== TG O-22:1_18:1_18:2 ==

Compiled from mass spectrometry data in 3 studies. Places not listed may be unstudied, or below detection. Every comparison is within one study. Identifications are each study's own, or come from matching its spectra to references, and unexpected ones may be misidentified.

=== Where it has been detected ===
- adrenal gland (Mus musculus) — 1 study
- blood plasma (Mus musculus) — 1 study

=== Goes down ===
- lauric acid-rich diet vs normal chow, both with vehicle, in plasma of female mice with experimental autoimmune encephalomyelitis: 16-fold (n=9)